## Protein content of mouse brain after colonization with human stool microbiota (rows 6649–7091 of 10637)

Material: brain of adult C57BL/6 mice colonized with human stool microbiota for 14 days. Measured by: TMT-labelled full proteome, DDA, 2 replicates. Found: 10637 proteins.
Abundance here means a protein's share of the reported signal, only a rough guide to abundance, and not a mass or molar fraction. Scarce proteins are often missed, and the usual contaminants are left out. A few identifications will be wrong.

* Slc6a4 [Q60857]	8.2 ppm
* Dusp22 [Q99N11]	8.2 ppm
* Zdhhc17 [Q80TN5]	8.2 ppm
* Mcm7 [Q61881]	8.2 ppm
* Prag1 [Q571I4]	8.2 ppm
* Kat2b [Q9JHD1]	8.2 ppm
* Hycc1 [Q6P9N1]	8.2 ppm
* Myl4 [P09541]	8.2 ppm
* Kctd1 [Q5M956]	8.2 ppm
* Maneal [Q6P1J0]	8.2 ppm
* Psmb10 [O35955]	8.2 ppm
* Pptc7 [Q6NVE9]	8.2 ppm
* Med24 [Q99K74]	8.2 ppm
* Nbn [Q9R207]	8.2 ppm
* Cant1 [Q8VCF1]	8.2 ppm
* Prpf18 [Q8BM39]	8.2 ppm
* Cox20 [Q9D7J4]	8.2 ppm
* Rtl8b [Q9D1F0]	8.2 ppm
* Rabif [Q91X96]	8.2 ppm
* Glb1l [Q8VC60]	8.2 ppm
* Tmem121b [Q99MX7]	8.2 ppm
* Dync2i1 [Q8C761]	8.2 ppm
* Kat7 [Q5SVQ0]	8.2 ppm
* Atp7b [Q64446]	8.2 ppm
* Slc30a5 [Q8R4H9]	8.1 ppm
* Iws1 [Q8C1D8]	8.1 ppm
* Vma12 [Q5SYH2]	8.1 ppm
* Abcb6 [Q9DC29]	8.1 ppm
* Usp29 [Q9ES63]	8.1 ppm
* Ints12 [Q9D168]	8.1 ppm
* Fbln5 [Q9WVH9]	8.1 ppm
* Ciao1 [Q99KN2]	8.1 ppm
* Cdc26 [Q99JP4]	8.1 ppm
* Commd4 [Q9CQ02]	8.1 ppm
* Tyro3 [P55144]	8.1 ppm
* Kirrel3 [Q8BR86]	8.1 ppm
* Cys1 [Q8R4T1]	8.1 ppm
* Lonrf2 [F6ZE64]	8.1 ppm
* Npr1 [P18293]	8.1 ppm
* Hapln3 [Q80WM5]	8.1 ppm
* Bloc1s3 [Q5U5M8]	8.1 ppm
* Rhobtb2 [Q91V93]	8.1 ppm
* Mrpl54 [Q9CPW3]	8.1 ppm
* Tfeb [Q9R210]	8.1 ppm
* Zmym2 [Q9CU65]	8.1 ppm
* Tnk2 [O54967]	8.1 ppm
* Cldnd1 [Q9CQX5]	8.1 ppm
* Cers1 [P27545]	8 ppm
* Rabl2 [E9Q9D5]	8 ppm
* Cnn2 [Q08093]	8 ppm
* Senp8 [Q9D2Z4]	8 ppm
* Phlpp2 [Q8BXA7]	8 ppm
* Znf706 [Q9D115]	8 ppm
* Rsrc1 [Q9DBU6]	8 ppm
* Ifi204 [P0DOV2]	8 ppm
* Gramd1a [Q8VEF1]	8 ppm
* Icam2 [P35330]	8 ppm
* Tmem259 [Q8CIV2]	8 ppm
* Znf330 [Q922H9]	8 ppm
* Matn4 [O89029]	8 ppm
* Cdk20 [Q9JHU3]	8 ppm
* Plxna3 [P70208]	8 ppm
* Impa2 [Q91UZ5]	8 ppm
* Tbc1d12 [Q6A039]	8 ppm
* Inpp5k [Q8C5L6]	8 ppm
* Nubp2 [Q9R061]	8 ppm
* Usp3 [Q91W36]	8 ppm
* Lrig1 [P70193]	8 ppm
* Ube2e2 [Q91W82]	8 ppm
* Dmac1 [Q9CQ00]	8 ppm
* Elac1 [Q8VEB6]	8 ppm
* Mad2l1 [Q9Z1B5]	8 ppm
* Ulk3 [Q3U3Q1]	8 ppm
* Smc2 [Q8CG48]	8 ppm
* Med20 [Q9R0X0]	8 ppm
* Timm10b [Q9WV96]	7.9 ppm
* Ltf [P08071]	7.9 ppm
* Ptprr [Q62132]	7.9 ppm
* Ccnyl1 [D3YUJ3]	7.9 ppm
* Txnl4b [Q8BUH1]	7.9 ppm
* Bcl2l2 [P70345]	7.9 ppm
* Ube2d3 [P61079]	7.9 ppm
* Timm22 [Q9CQ85]	7.9 ppm
* Faim [Q9WUD8]	7.9 ppm
* Psmb8 [P28063]	7.9 ppm
* Stard5 [Q9EPQ7]	7.9 ppm
* Dync2li1 [Q8K0T2]	7.9 ppm
* Nacc1 [Q7TSZ8]	7.9 ppm
* Rbm45 [Q8BHN5]	7.9 ppm
* Ifitm3 [Q9CQW9]	7.9 ppm
* Fkbp11 [Q9D1M7]	7.9 ppm
* Rnaseh2b [Q80ZV0]	7.9 ppm
* Tor1a [Q9ER39]	7.9 ppm
* Fam20c [Q5MJS3]	7.9 ppm
* Steep1 [Q8VDP2]	7.9 ppm
* Polr2m [Q6P6I6]	7.9 ppm
* Dpy19l3 [Q71B07]	7.9 ppm
* Dohh [Q99LN9]	7.9 ppm
* Tubgcp4 [Q9D4F8]	7.9 ppm
* Grwd1 [Q810D6]	7.9 ppm
* Trafd1 [Q3UDK1]	7.9 ppm
* Arnt2 [Q61324]	7.9 ppm
* Rnf220 [Q6PDX6]	7.9 ppm
* Rnf170 [Q8CBG9]	7.9 ppm
* Prickle1 [Q3U5C7]	7.9 ppm
* Mfge8 [P21956]	7.9 ppm
* Ercc3 [P49135]	7.9 ppm
* Pnisr [A2AJT4]	7.8 ppm
* Dnajc15 [Q78YY6]	7.8 ppm
* B4gat1 [Q8BWP8]	7.8 ppm
* Znf24 [Q91VN1]	7.8 ppm
* Syt11 [Q9R0N3]	7.8 ppm
* Nrde2 [Q80XC6]	7.8 ppm
* Blzf1 [Q8R2X8]	7.8 ppm
* Rngtt [O55236]	7.8 ppm
* Slc45a1 [Q8BIV7]	7.8 ppm
* Fkbp1b [Q9Z2I2]	7.8 ppm
* Znf771 [Q8BJ90]	7.8 ppm
* Ttc8 [Q8VD72]	7.8 ppm
* Tyw3 [Q8BSA9]	7.8 ppm
* Lats1 [Q8BYR2]	7.8 ppm
* Cbx4 [O55187]	7.8 ppm
* Bbs4 [Q8C1Z7]	7.8 ppm
* Rsbn1 [Q80T69]	7.8 ppm
* Mvb12b [Q6KAU4]	7.8 ppm
* Fbxl4 [Q8BH70]	7.8 ppm
* Ss18l1 [Q8BW22]	7.8 ppm
* Sppl2a [Q9JJF9]	7.8 ppm
* Acat2 [Q8CAY6]	7.8 ppm
* Nrp1 [P97333]	7.8 ppm
* Dipk1a [Q9D6I7]	7.8 ppm
* Eral1 [Q9CZU4]	7.8 ppm
* Rai1 [Q61818]	7.8 ppm
* Tmem186 [Q9CR76]	7.8 ppm
* Col6a6 [Q8C6K9]	7.8 ppm
* Arid4a [F8VPQ2]	7.8 ppm
* Q8BN57 – Protein C3orf33 homolog	7.8 ppm
* Noc2l [Q9WV70]	7.7 ppm
* Xkr7 [Q5GH64]	7.7 ppm
* Utp6 [Q8VCY6]	7.7 ppm
* Shb [Q6PD21]	7.7 ppm
* Cybc1 [Q3TYS2]	7.7 ppm
* Trhde [Q8K093]	7.7 ppm
* Nol11 [Q8BJW5]	7.7 ppm
* Sh3tc1 [G3X9F6]	7.7 ppm
* Emc6 [Q9CQW0]	7.7 ppm
* Rbpms [Q9WVB0]	7.7 ppm
* Cabp1 [Q9JLK7]	7.7 ppm
* Fcgrt [Q61559]	7.7 ppm
* Hddc3 [Q9D114]	7.7 ppm
* Casr [Q9QY96]	7.7 ppm
* Rnf181 [Q9CY62]	7.7 ppm
* Elapor1 [A2AFS3]	7.7 ppm
* Pik3ap1 [Q9EQ32]	7.7 ppm
* Smim18 [J3QNP2]	7.7 ppm
* Abtb2 [Q7TQI7]	7.7 ppm
* Sirt1 [Q923E4]	7.7 ppm
* Dixdc1 [Q80Y83]	7.7 ppm
* Hmx3 [P42581]	7.7 ppm
* Lrrc20 [Q8CI70]	7.7 ppm
* Fcho1 [Q8K285]	7.7 ppm
* Cdh6 [P97326]	7.7 ppm
* P10404 – MLV-related proviral Env polyprotein	7.7 ppm
* Hkdc1 [Q91W97]	7.7 ppm
* Taf3 [Q5HZG4]	7.7 ppm
* Tnfaip8l3 [Q3TBL6]	7.7 ppm
* Rilp [Q5ND29]	7.6 ppm
* Utp14a [Q640M1]	7.6 ppm
* Rcan3 [Q9JKK0]	7.6 ppm
* Dtnbp1 [Q91WZ8]	7.6 ppm
* Doc2b [P70169]	7.6 ppm
* Rcan1 [Q9JHG6]	7.6 ppm
* Tbc1d32 [Q3URV1]	7.6 ppm
* Shroom3 [Q9QXN0]	7.6 ppm
* Esf1 [Q3V1V3]	7.6 ppm
* Pcdh8 [Q7TSK3]	7.6 ppm
* Gar1 [Q9CY66]	7.6 ppm
* Limk2 [O54785]	7.6 ppm
* Ambp [Q07456]	7.6 ppm
* Septin10 [Q8C650]	7.6 ppm
* Dennd11 [Q3UHG7]	7.6 ppm
* Glrx2 [Q923X4]	7.6 ppm
* Rpusd2 [Q149F1]	7.6 ppm
* Npdc1 [Q64322]	7.6 ppm
* Slc44a4 [Q91VA1]	7.6 ppm
* Jagn1 [Q5XKN4]	7.6 ppm
* Axl [Q00993]	7.6 ppm
* Faxc [Q3UMF9]	7.6 ppm
* Paf1 [Q8K2T8]	7.5 ppm
* Tmem223 [Q9CQE2]	7.5 ppm
* Tgs1 [Q923W1]	7.5 ppm
* Podxl [Q9R0M4]	7.5 ppm
* Chrm2 [Q9ERZ4]	7.5 ppm
* Slc22a4 [Q9Z306]	7.5 ppm
* Tubal3 [Q3UX10]	7.5 ppm
* Rpe [Q8VEE0]	7.5 ppm
* Slain1 [Q68FF7]	7.5 ppm
* Fstl5 [Q8BFR2]	7.5 ppm
* Nadsyn1 [Q711T7]	7.5 ppm
* Kics2 [Q6P1I3]	7.5 ppm
* Ric1 [Q69ZJ7]	7.5 ppm
* Ddx10 [Q80Y44]	7.5 ppm
* Tubb1 [A2AQ07]	7.5 ppm
* Znf687 [Q9D2D7]	7.5 ppm
* Gnb3 [Q61011]	7.5 ppm
* Synj2 [Q9D2G5]	7.5 ppm
* Trim24 [Q64127]	7.5 ppm
* Slc1a1 [P51906]	7.5 ppm
* Sox5 [P35710]	7.5 ppm
* Rab9b [Q8BHH2]	7.5 ppm
* Nectin3 [Q9JLB9]	7.5 ppm
* Rnf11 [Q9QYK7]	7.5 ppm
* Gtf2h1 [Q9DBA9]	7.5 ppm
* Nt5dc1 [Q8C5P5]	7.5 ppm
* Znf219 [Q6IQX8]	7.5 ppm
* Lrch2 [Q3UMG5]	7.5 ppm
* Sf3b4 [Q8QZY9]	7.5 ppm
* Uri1 [Q3TLD5]	7.5 ppm
* Nudt14 [Q9D142]	7.5 ppm
* Syt4 [P40749]	7.5 ppm
* Rdh16 [O54909]	7.5 ppm
* Chka [O54804]	7.5 ppm
* Hccs [P53702]	7.5 ppm
* Glt28d2 [Q8BML3]	7.5 ppm
* Dnmbp [Q6TXD4]	7.4 ppm
* Evc2 [Q8K1G2]	7.4 ppm
* Foxk2 [Q3UCQ1]	7.4 ppm
* Mbtps1 [Q9WTZ2]	7.4 ppm
* Ppp1r3g [Q9CW07]	7.4 ppm
* Entpd1 [P55772]	7.4 ppm
* Ttbk2 [Q3UVR3]	7.4 ppm
* Nab2 [Q61127]	7.4 ppm
* Fam13c [Q9DBR2]	7.4 ppm
* Afg2b [A0A7N9VSG0]	7.4 ppm
* Naaladl2 [A0A0N4SUJ3]	7.4 ppm
* Smpdl3b [P58242]	7.4 ppm
* Slc5a6 [Q5U4D8]	7.4 ppm
* Neto1 [Q8R4I7]	7.4 ppm
* Fam185a [Q7TPD2]	7.4 ppm
* Qpctl [Q8BH73]	7.4 ppm
* Suds3 [Q8BR65]	7.3 ppm
* Nfic [P70255]	7.3 ppm
* Fdft1 [P53798]	7.3 ppm
* Mocs2 [Q9Z223]	7.3 ppm
* Kcnh7 [Q9ER47]	7.3 ppm
* Cyp4f13 [Q99N19]	7.3 ppm
* Armh4 [Q8BT18]	7.3 ppm
* Mast2 [Q60592]	7.3 ppm
* Rcc1l [Q9CYF5]	7.3 ppm
* Ngp [O08692]	7.3 ppm
* Kbtbd2 [G3X9X1]	7.3 ppm
* Ano3 [A2AHL1]	7.3 ppm
* Tbc1d9 [Q3UYK3]	7.3 ppm
* Cfhr4 [E9Q8B5]	7.3 ppm
* Them7 [Q9DCP4]	7.3 ppm
* Kbtbd4 [Q8R179]	7.3 ppm
* Arhgef4 [Q7TNR9]	7.3 ppm
* Ldb3 [Q9JKS4]	7.3 ppm
* Riox2 [Q8CD15]	7.3 ppm
* Bud31 [Q6PGH1]	7.3 ppm
* Sybu [Q8BHS8]	7.3 ppm
* Glcci1 [Q8K3I9]	7.3 ppm
* Rnf112 [Q96DY5]	7.3 ppm
* Mthfd2l [D3YZG8]	7.3 ppm
* Grik5 [Q61626]	7.3 ppm
* Noct [O35710]	7.3 ppm
* Lipt2 [Q9D009]	7.3 ppm
* Syndig1 [A2ANU3]	7.3 ppm
* Gm56451 [A0A338P6I9]	7.3 ppm
* Slc30a10 [Q3UVU3]	7.3 ppm
* Ttc28 [Q80XJ3]	7.3 ppm
* Crabp1 [P62965]	7.3 ppm
* Elovl5 [Q8BHI7]	7.3 ppm
* Lrp4 [Q8VI56]	7.3 ppm
* Setx [A2AKX3]	7.3 ppm
* Mrpl4 [Q9DCU6]	7.3 ppm
* Apbb1ip [Q8R5A3]	7.3 ppm
* Zc3h7a [E9PWW6]	7.3 ppm
* Prr15 [Q9D1T5]	7.3 ppm
* Snx8 [Q8CFD4]	7.2 ppm
* Snx24 [Q9CRB0]	7.2 ppm
* Sytl4 [Q9R0Q1]	7.2 ppm
* Fam13a [Q8BGI4]	7.2 ppm
* Atg12 [Q9CQY1]	7.2 ppm
* Slc22a26 [Q91WJ2]	7.2 ppm
* Ube2q2 [Q8K2Z8]	7.2 ppm
* Znrd2 [P56873]	7.2 ppm
* Tapbpl [Q8VD31]	7.2 ppm
* Fuca2 [Q99KR8]	7.2 ppm
* Slc6a13 [P31649]	7.2 ppm
* Tubgcp6 [G5E8P0]	7.2 ppm
* Mcoln1 [Q99J21]	7.2 ppm
* Bmal1 [Q9WTL8]	7.2 ppm
* Cwf19l1 [Q8CI33]	7.2 ppm
* Smad2 [Q62432]	7.2 ppm
* Prkd1 [Q62101]	7.2 ppm
* Smurf2 [A2A5Z6]	7.2 ppm
* Mterf3 [Q8R3J4]	7.2 ppm
* Ikbip [Q9DBZ1]	7.2 ppm
* Rab3il1 [Q8VDV3]	7.2 ppm
* Foxp1 [P58462]	7.2 ppm
* Csmd3 [Q80T79]	7.2 ppm
* Man2a2 [Q8BRK9]	7.2 ppm
* Pmch [P56942]	7.2 ppm
* Tmem14c [Q9CQN6]	7.2 ppm
* Fads3 [Q9JJE7]	7.2 ppm
* Borcs7 [Q9CRC6]	7.2 ppm
* Fbln1 [Q08879]	7.2 ppm
* Ssh3 [Q8K330]	7.2 ppm
* Idnk [Q8R0J8]	7.2 ppm
* Ghdc [Q99J23]	7.2 ppm
* Rusc1 [Q8BG26]	7.2 ppm
* Scyl3 [Q9DBQ7]	7.2 ppm
* Pag1 [Q3U1F9]	7.1 ppm
* Ankrd52 [Q8BTI7]	7.1 ppm
* Mbl1 [P39039]	7.1 ppm
* Cers4 [Q9D6J1]	7.1 ppm
* Ifit3 [Q64345]	7.1 ppm
* Fam117b [Q3U3E2]	7.1 ppm
* Rab32 [Q9CZE3]	7.1 ppm
* Aoah [O35298]	7.1 ppm
* Slc22a17 [Q9D9E0]	7.1 ppm
* Polr2c [P97760]	7.1 ppm
* Ptgs1 [P22437]	7.1 ppm
* Bbs1 [Q3V3N7]	7.1 ppm
* Vhl [P40338]	7.1 ppm
* Trappc2 [Q9CQP2]	7.1 ppm
* Lztr1 [Q9CQ33]	7.1 ppm
* Zrsr2-ps1 [Q64707]	7.1 ppm
* Ormdl3 [Q9CPZ6]	7.1 ppm
* Vps54 [Q5SPW0]	7.1 ppm
* Yipf6 [Q8BR70]	7.1 ppm
* Usp13 [Q5BKP2]	7.1 ppm
* Dgat1 [Q9Z2A7]	7.1 ppm
* Card19 [Q9D1I2]	7.1 ppm
* Egln1 [Q91YE3]	7.1 ppm
* Eed [Q921E6]	7.1 ppm
* Slc30a6 [Q8BJM5]	7.1 ppm
* Wtap [Q9ER69]	7.1 ppm
* Rbm15b [Q6PHZ5]	7.1 ppm
* Unc119b [Q8C4B4]	7.1 ppm
* Trp53rka [Q5U452]	7.1 ppm
* Igfbp4 [P47879]	7 ppm
* Cav2 [Q9WVC3]	7 ppm
* Entpd3 [Q8BFW6]	7 ppm
* Dnmt3a [O88508]	7 ppm
* Klhdc7a [A2APT9]	7 ppm
* Lrif1 [Q8CDD9]	7 ppm
* Pycard [Q9EPB4]	7 ppm
* Sema4c [Q64151]	7 ppm
* B3glct [Q8BHT6]	7 ppm
* Polr2g [P62488]	7 ppm
* Dnaaf5 [B9EJR8]	7 ppm
* Fem1b [Q9Z2G0]	7 ppm
* Dpy19l4 [A2AJQ3]	7 ppm
* Fadd [Q61160]	7 ppm
* Nek1 [P51954]	7 ppm
* Prr7 [Q3V0I2]	7 ppm
* Phospho2 [Q9D9M5]	7 ppm
* Slitrk3 [Q810B9]	7 ppm
* Hist2h2aa1 [Q6GSS7]	7 ppm
* Tia1 [P52912]	7 ppm
* Cebpz [P53569]	7 ppm
* Rin3 [P59729]	7 ppm
* Ap5z1 [Q3U829]	7 ppm
* Myorg [Q69ZQ1]	7 ppm
* Sgcd [P82347]	7 ppm
* Cbx8 [Q9QXV1]	7 ppm
* Nopchap1 [Q9CX66]	7 ppm
* Pdrg1 [P59048]	6.9 ppm
* Smarcd3 [Q6P9Z1]	6.9 ppm
* Uxs1 [Q91XL3]	6.9 ppm
* Tlk2 [O55047]	6.9 ppm
* Pum3 [Q8BKS9]	6.9 ppm
* Shc1 [P98083]	6.9 ppm
* Grb7 [Q03160]	6.9 ppm
* Atxn1l [P0C7T6]	6.9 ppm
* Ext2 [P70428]	6.9 ppm
* Hcn3 [O88705]	6.9 ppm
* Tmem131 [O70472]	6.9 ppm
* Abcc9 [P70170]	6.9 ppm
* Tut1 [Q8R3F9]	6.9 ppm
* Hpf1 [Q8CFE2]	6.9 ppm
* Utp4 [Q8R2N2]	6.9 ppm
* Fbxo7 [Q3U7U3]	6.9 ppm
* Mrc2 [Q64449]	6.9 ppm
* Zhx1 [P70121]	6.9 ppm
* Ntan1 [Q64311]	6.9 ppm
* Carmil3 [Q3UFQ8]	6.9 ppm
* Nfxl1 [E9Q8I7]	6.9 ppm
* Mzt2 [Q9CQ25]	6.9 ppm
* Entpd4 [Q9DBT4]	6.9 ppm
* Tpst2 [O88856]	6.9 ppm
* Gmeb1 [Q9JL60]	6.9 ppm
* Wnk3 [Q80XP9]	6.8 ppm
* Znf280c [Q6P3Y5]	6.8 ppm
* Tcaf1 [Q8BNE1]	6.8 ppm
* Mindy3 [Q9CV28]	6.8 ppm
* Mtg1 [Q8R2R6]	6.8 ppm
* Slc16a3 [P57787]	6.8 ppm
* Tnrc6c [Q3UHC0]	6.8 ppm
* Qsox2 [Q3TMX7]	6.8 ppm
* Swi5 [Q8K3D3]	6.8 ppm
* Sik2 [Q8CFH6]	6.8 ppm
* Gabpb1 [Q00420]	6.8 ppm
* Creld2 [Q9CYA0]	6.8 ppm
* Gpr155 [A2AWR3]	6.8 ppm
* Mvb12a [Q78HU3]	6.8 ppm
* Rims4 [P60191]	6.8 ppm
* Ctrl [Q9ER05]	6.8 ppm
* Shq1 [Q7TMX5]	6.8 ppm
* Vstm2a [Q8R0A6]	6.8 ppm
* Ssh1 [Q76I79]	6.8 ppm
* Tmem151a [Q6GQT5]	6.8 ppm
* Rps6kb2 [Q9Z1M4]	6.8 ppm
* Pip4p2 [Q9CZX7]	6.8 ppm
* Ddx49 [Q4FZF3]	6.8 ppm
* Thap12 [Q9CUX1]	6.8 ppm
* Smug1 [Q6P5C5]	6.7 ppm
* Ppp4c [P97470]	6.7 ppm
* Dnal4 [Q9DCM4]	6.7 ppm
* Fpgs [P48760]	6.7 ppm
* Cables2 [Q8K3M5]	6.7 ppm
* Snx32 [Q80ZJ7]	6.7 ppm
* Nol10 [Q5RJG1]	6.7 ppm
* Azi2 [Q9QYP6]	6.7 ppm
* Ddx54 [Q8K4L0]	6.7 ppm
* Slc35e1 [Q8CD26]	6.7 ppm
* Dpf2 [Q61103]	6.7 ppm
* Lzts2 [Q91YU6]	6.7 ppm
* Sipa1 [P46062]	6.7 ppm
* Ttl [P38585]	6.7 ppm
* Cfap251 [E9Q743]	6.7 ppm
* Trabd [Q99JY4]	6.7 ppm
* Mtg2 [A2AFK4]	6.7 ppm
* Bsnd [Q8VIM4]	6.7 ppm
* Ldlr [P35951]	6.7 ppm
* Stambpl1 [Q76N33]	6.7 ppm
* Tsr1 [Q5SWD9]	6.7 ppm
* Ttc13 [A0A1L1SSC7]	6.7 ppm
* Anxa13 [Q99JG3]	6.7 ppm
* Jph4 [Q80WT0]	6.7 ppm
* Nup35 [Q8R4R6]	6.7 ppm